## Trxh1 (Thioredoxin) in Vitis vinifera

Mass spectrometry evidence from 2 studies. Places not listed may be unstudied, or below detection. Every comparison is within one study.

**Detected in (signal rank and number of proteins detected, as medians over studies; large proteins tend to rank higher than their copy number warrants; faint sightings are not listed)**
  leaf petiole (Vitis vinifera with Grapevine red blotch virus) | no. 900 of 4000 (1 study)
  leaf petiole | no. 970 of 3900 (1 study)
  leaf (Vitis vinifera with Grapevine red blotch virus) | no. 1400 of 3000 (1 study)
  leaf | no. 1700 of 2900 (1 study)

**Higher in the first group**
  berry mesocarp of Niagara Rosada grapevine | veraison vs pre-veraison | 2.7× (n=3)
  berry mesocarp of Niagara Rosada grapevine | post-veraison vs pre-veraison | 11× (n=3)
  berry mesocarp of Niagara Rosada grapevine | post-veraison vs veraison | 3.7× (n=3)